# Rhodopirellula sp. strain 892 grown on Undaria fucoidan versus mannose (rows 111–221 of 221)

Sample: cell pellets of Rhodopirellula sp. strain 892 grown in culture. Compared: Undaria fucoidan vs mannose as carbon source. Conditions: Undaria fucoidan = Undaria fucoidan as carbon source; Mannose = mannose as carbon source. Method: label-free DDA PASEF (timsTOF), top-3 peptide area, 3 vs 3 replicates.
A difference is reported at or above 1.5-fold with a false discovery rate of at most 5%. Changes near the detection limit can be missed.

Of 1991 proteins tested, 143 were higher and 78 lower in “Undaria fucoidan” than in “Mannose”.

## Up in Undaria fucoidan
hypothetical protein (NNIAPDME_06017): 7.2×, 3/3 agree, q=0.04; Sensor histidine kinase RcsC (NNIAPDME_00592): 6.7×, 3/3 agree, q=0.001; hypothetical protein (NNIAPDME_06816): 6.4×, 3/3 agree, q=0.0008; hypothetical protein (NNIAPDME_06407): 6.2×, 3/3 agree, q=0.04; hypothetical protein (NNIAPDME_01885): 6.1×, 3/3 agree, q=0.003; hypothetical protein (NNIAPDME_06172): 6.1×, 3/3 agree, q=0.002; hypothetical protein (NNIAPDME_00716): 5.8×, 3/3 agree, q=0.0002; N-acetylgalactosamine-6-O-sulfatase (NNIAPDME_06188): 5.8×, 3/3 agree, q=0.02; Type II secretion system protein F (NNIAPDME_05240): 5.6×, 3/3 agree, q=0.0001; hypothetical protein (NNIAPDME_02376): 5.5×, 3/3 agree, q=0.01; hypothetical protein (NNIAPDME_05227): 5.4×, 3/3 agree, q=0.03.
hypothetical protein (NNIAPDME_03609): 4.9×, 3/3 agree, q=0.0007; hypothetical protein (NNIAPDME_00712): 4.8×, 3/3 agree, q=0.05; Bifunctional sulfatase/alpha-L-rhamnosidase (NNIAPDME_06288): 4.8×, 3/3 agree, q=0.04; hypothetical protein (NNIAPDME_06402): 4.8×, 3/3 agree, q=0.04; hypothetical protein (NNIAPDME_05276): 4.7×, 3/3 agree, q=0.004; hypothetical protein (NNIAPDME_03575): 4.6×, 3/3 agree, q=0.008; hypothetical protein (NNIAPDME_01568): 4.6×, 3/3 agree, q=0.004; hypothetical protein (NNIAPDME_05067): 4.3×, 3/3 agree, q=0.03; hypothetical protein (NNIAPDME_02614): 4.3×, 3/3 agree, q=0.03; hypothetical protein (NNIAPDME_03312): 4.1×, 3/3 agree, q=0.002; L-fucose isomerase (NNIAPDME_05916): 4×, 3/3 agree, q=0.001.
hypothetical protein (NNIAPDME_03608): 3.8×, 3/3 agree, q=0.0003; hypothetical protein (NNIAPDME_06476): 3.8×, 3/3 agree, q=0.01; hypothetical protein (NNIAPDME_03145): 3.7×, 3/3 agree, q=0.04; Ulvan-active sulfatase (NNIAPDME_04871): 3.7×, 3/3 agree, q=0.01; hypothetical protein (NNIAPDME_05364): 3.6×, 3/3 agree, q=0.009; Serine/threonine-protein kinase PknD (NNIAPDME_06292): 3.6×, 3/3 agree, q=0.009; N-acetylgalactosamine-6-O-sulfatase (NNIAPDME_05508): 3.6×, 3/3 agree, q=0.04; hypothetical protein (NNIAPDME_03313): 3.3×, 3/3 agree, q=0.001; hypothetical protein (NNIAPDME_05045): 3.3×, 3/3 agree, q=0.009; hypothetical protein (NNIAPDME_06405): 3×, 3/3 agree, q=0.04; hypothetical protein (NNIAPDME_03311): 3×, 3/3 agree, q=0.006.
hypothetical protein (NNIAPDME_05948): 3×, 3/3 agree, q=0.005; hypothetical protein (NNIAPDME_01299): 2.9×, 3/3 agree, q=0.04; hypothetical protein (NNIAPDME_06746): 2.8×, 3/3 agree, q=0.0008; hypothetical protein (NNIAPDME_04337): 2.7×, 3/3 agree, q=0.04; hypothetical protein (NNIAPDME_02127): 2.7×, 3/3 agree, q=0.008; hypothetical protein (NNIAPDME_01004): 2.6×, 3/3 agree, q=0.007; hypothetical protein (NNIAPDME_01705): 2.5×, 3/3 agree, q=0.002; hypothetical protein (NNIAPDME_06783): 2.4×, 3/3 agree, q=0.004; hypothetical protein (NNIAPDME_01022): 2.4×, 3/3 agree, q=0.05; hypothetical protein (NNIAPDME_02573): 2.4×, 3/3 agree, q=0.001; hypothetical protein (NNIAPDME_06160): 2.3×, 3/3 agree, q=0.007.
Chromosome partition protein Smc (NNIAPDME_00245): 2.3×, 3/3 agree, q=0.02; hypothetical protein (NNIAPDME_04755): 2.3×, 3/3 agree, q=0.008; Sec-independent protein translocase protein TatA (NNIAPDME_00237): 2.3×, 3/3 agree, q=0.01; Multidrug resistance protein MdtA (NNIAPDME_04644): 2.3×, 3/3 agree, q=0.01; hypothetical protein (NNIAPDME_01995): 2.2×, 3/3 agree, q=0.003; hypothetical protein (NNIAPDME_02772): 2.2×, 3/3 agree, q=0.03; hypothetical protein (NNIAPDME_06124): 2.2×, 3/3 agree, q=0.01; hypothetical protein (NNIAPDME_04954): 2.2×, 3/3 agree, q=0.05; hypothetical protein (NNIAPDME_04401): 2.2×, 3/3 agree, q=0.004; Isoleucine--tRNA ligase (NNIAPDME_01356): 2.2×, 3/3 agree, q=0.002; Sialic acid TRAP transporter small permease protein SiaQ (NNIAPDME_05954): 2.2×, 3/3 agree, q=0.01.
Isocitrate dehydrogenase (NNIAPDME_03143): 2.1×, 3/3 agree, q=0.006; hypothetical protein (NNIAPDME_03912): 2.1×, 3/3 agree, q=0.04; C4-dicarboxylate TRAP transporter large permease protein DctM (NNIAPDME_05955): 2.1×, 3/3 agree, q=0.006; Porin P (NNIAPDME_05593): 2.1×, 3/3 agree, q=0.005; hypothetical protein (NNIAPDME_00082): 2.1×, 3/3 agree, q=0.01; hypothetical protein (NNIAPDME_01042): 2.1×, 3/3 agree, q=0.01; hypothetical protein (NNIAPDME_00069): 2.1×, 3/3 agree, q=0.005; Macrolide export ATP-binding/permease protein MacB (NNIAPDME_06785): 2.1×, 3/3 agree, q=0.008; Type 3 secretion system secretin (NNIAPDME_01277): 2×, 3/3 agree, q=0.04; hypothetical protein (NNIAPDME_05584): 2×, 3/3 agree, q=0.01; hypothetical protein (NNIAPDME_03480): 2×, 3/3 agree, q=0.04.
Serine/threonine-protein kinase PknD (NNIAPDME_04684): 1.9×, 3/3 agree, q=0.04; hypothetical protein (NNIAPDME_05421): 1.9×, 3/3 agree, q=0.03; hypothetical protein (NNIAPDME_03616): 1.8×, 3/3 agree, q=0.005; Magnesium transporter MgtE (NNIAPDME_05439): 1.8×, 3/3 agree, q=0.02; hypothetical protein (NNIAPDME_01737): 1.8×, 3/3 agree, q=0.009; Multidrug resistance protein MdtC (NNIAPDME_00147): 1.7×, 3/3 agree, q=0.006; Type 3 secretion system secretin (NNIAPDME_06559): 1.7×, 3/3 agree, q=0.009; hypothetical protein (NNIAPDME_05269): 1.7×, 3/3 agree, q=0.02; hypothetical protein (NNIAPDME_06317): 1.7×, 3/3 agree, q=0.02; hypothetical protein (NNIAPDME_06126): 1.7×, 3/3 agree, q=0.02; Sodium/proline symporter (NNIAPDME_00068): 1.7×, 3/3 agree, q=0.01.
Cytochrome c biogenesis protein CcsA (NNIAPDME_01736): 1.7×, 3/3 agree, q=0.01; hypothetical protein (NNIAPDME_02574): 1.7×, 3/3 agree, q=0.02; hypothetical protein (NNIAPDME_03615): 1.7×, 3/3 agree, q=0.04; hypothetical protein (NNIAPDME_06410): 1.7×, 3/3 agree, q=0.01; hypothetical protein (NNIAPDME_04917): 1.6×, 3/3 agree, q=0.02; hypothetical protein (NNIAPDME_01319): 1.6×, 3/3 agree, q=0.05; hypothetical protein (NNIAPDME_02495): 1.6×, 3/3 agree, q=0.02; hypothetical protein (NNIAPDME_01415): 1.6×, 3/3 agree, q=0.03; hypothetical protein (NNIAPDME_04415): 1.5×, 3/3 agree, q=0.02; Fe(2+) transporter FeoB (NNIAPDME_00023): 1.5×, 3/3 agree, q=0.04.

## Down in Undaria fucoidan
Glycogen synthase (NNIAPDME_03822): 3.4×, 3/3 agree, q=0.01; Asparagine synthetase [glutamine-hydrolyzing] 1 (NNIAPDME_01052): 3.3×, 3/3 agree, q=0.02; hypothetical protein (NNIAPDME_03814): 3.3×, 3/3 agree, q=0.004; hypothetical protein (NNIAPDME_04269): 2.8×, 3/3 agree, q=0.03; Cytochrome c nitrite reductase subunit NrfA (NNIAPDME_03180): 2.8×, 3/3 agree, q=0.002; hypothetical protein (NNIAPDME_01918): 2.7×, 3/3 agree, q=0.04; Bifunctional uridylyltransferase/uridylyl-removing enzyme (NNIAPDME_01734): 2.7×, 3/3 agree, q=0.01; DNA gyrase subunit B (NNIAPDME_05158): 2.7×, 3/3 agree, q=0.006; Glucosyl-3-phosphoglycerate synthase (NNIAPDME_04616): 2.7×, 3/3 agree, q=0.004; RNA polymerase sigma factor SigA (NNIAPDME_01811): 2.6×, 3/3 agree, q=0.02; Large-conductance mechanosensitive channel (NNIAPDME_00094): 2.6×, 3/3 agree, q=0.0007; Ribonuclease E (NNIAPDME_01856): 2.6×, 3/3 agree, q=0.04; hypothetical protein (NNIAPDME_01970): 2.5×, 3/3 agree, q=0.04; Mannosylglucosylglycerate synthase (NNIAPDME_02687): 2.4×, 3/3 agree, q=0.02; NNIAPDME_06244: 2.4×, 3/3 agree, q=0.04; RNA polymerase sigma factor SigA (NNIAPDME_00038): 2.4×, 3/3 agree, q=0.01; hypothetical protein (NNIAPDME_02883): 2.3×, 3/3 agree, q=0.04; Protein YghO (NNIAPDME_02663): 2.2×, 3/3 agree, q=0.01; hypothetical protein (NNIAPDME_04296): 2.2×, 3/3 agree, q=0.02; hypothetical protein (NNIAPDME_03827): 2.1×, 3/3 agree, q=0.03; Pyruvate phosphate dikinase (NNIAPDME_05806): 2.1×, 3/3 agree, q=0.04; 30S ribosomal protein S5 (NNIAPDME_02464): 2.1×, 3/3 agree, q=0.04; Aspartate/alanine antiporter (NNIAPDME_05059): 1.7×, 3/3 agree, q=0.02; 30S ribosomal protein S2 (NNIAPDME_03602): 1.6×, 3/3 agree, q=0.04.